**Bos taurus Fibrinogen gamma-B chain (FGG)**

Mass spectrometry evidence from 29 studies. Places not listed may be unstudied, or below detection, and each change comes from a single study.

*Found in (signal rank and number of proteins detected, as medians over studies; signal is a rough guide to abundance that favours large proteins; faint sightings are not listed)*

blood plasma; #12 of 220 (2 studies, 11 to 13)
cumulus cells; #38 of 2100 (1 study)
corpus luteum; #49 of 1700 (1 study)
milk (Bos mutus with Bos taurus); #34 of 410 (1 study)
cottage cheese (microbial community with Bos taurus); #48 of 700 (1 study)
testis; #140 of 4400 (1 study)
milk; #42 of 400 (3 studies, 20 to 46)
Brie cheese (microbial community with Bos taurus); #85 of 1400 (1 study)
kefir (microbial community with Bos taurus); #65 of 390 (1 study)
blood serum; #73 of 400 (1 study)
yogurt (microbial community with Bos taurus); #93 of 580 (1 study)
anterior pituitary; #310 of 3800 (1 study)
sour cream (microbial community with Bos taurus); #110 of 400 (1 study)
milk somatic cells; #230 of 1500 (1 study)
vitreous humor; #220 of 1200 (1 study)
submandibular gland; #360 of 3100 (1 study)
skeletal muscle; #240 of 940 (1 study)
kidney; #570 of 5200 (1 study)
rumen epithelium; #580 of 3000 (1 study)
longissimus thoracis muscle; #280 of 600 (1 study)
arcuate nucleus; #780 of 4300 (1 study)
embryo; #500 of 1700 (1 study)
cerebral cortex; #470 of 1200 (1 study)

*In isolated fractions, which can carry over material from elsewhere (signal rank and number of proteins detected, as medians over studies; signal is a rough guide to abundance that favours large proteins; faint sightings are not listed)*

uterine fluid, extracellular vesicles; #20 of 1600 (2 studies, 12 to 29)
fetal bovine serum, small extracellular vesicles; #33 of 800 (1 study)
endometrium, decellularized extracellular matrix; #52 of 1900 (1 study)
ovarian cortex, decellularized extracellular matrix; #110 of 1900 (1 study)
oviduct, decellularized extracellular matrix; #130 of 2500 (1 study)
ovarian medulla, decellularized extracellular matrix; #130 of 2200 (1 study)
vitreous humor, extracellular vesicles; #93 of 970 (1 study)
bone, hydroxylamine extract; #61 of 410 (1 study)
liver, membranes; #100 of 1000 (1 study)
bone, guanidine HCl extract; #79 of 620 (1 study)
infant formula, extracellular vesicles; #76 of 480 (1 study)
blood serum, filter-retained particles; #220 of 1100 (1 study)
heart, mitochondria; #720 of 3500 (1 study)